== 5'-AMP-activated protein kinase subunit gamma-1 (PRKAG1) in Sus scrofa ==

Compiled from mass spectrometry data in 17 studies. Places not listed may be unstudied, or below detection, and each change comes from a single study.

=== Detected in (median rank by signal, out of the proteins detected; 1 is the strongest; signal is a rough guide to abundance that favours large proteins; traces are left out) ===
  skeletal muscle | #960 of 3000 (1 study)
  longissimus dorsi muscle | #1400 of 5100 (1 study)
  stomach pylorus | #1200 of 3000 (1 study)
  lung | #1800 of 6100 (1 study)
  heart left ventricle | #1400 of 3500 (1 study)
  liver | #1800 of 5600 (1 study)
  heart | #1200 of 2000 (2 studies, 790 to 1500)
  pancreatic ductal organoids | #2500 of 8300 (1 study)
  duodenum | #1600 of 3500 (1 study)
  jejunum | #1800 of 3500 (1 study)
  cecum | #1800 of 3500 (1 study)
  lung | #2100 of 4600 (1 study)
  right ventricle | #2200 of 5000 (1 study)
  kidney | #1800 of 3300 (1 study)
  muscle satellite cells | #1700 of 2700 (1 study)
  left atrium | #2400 of 5200 (1 study)
  distal colon | #1900 of 3200 (1 study)
  endometrium | #2500 of 5100 (1 study)
  proximal colon | #2200 of 3500 (1 study)
  anterior pituitary cells | #3100 of 6400 (1 study)
  pancreas | #3200 of 6500 (2 studies, 3100 to 3200)
  right atrium | #3000 of 5200 (1 study)
  left ventricle | #3400 of 5000 (1 study)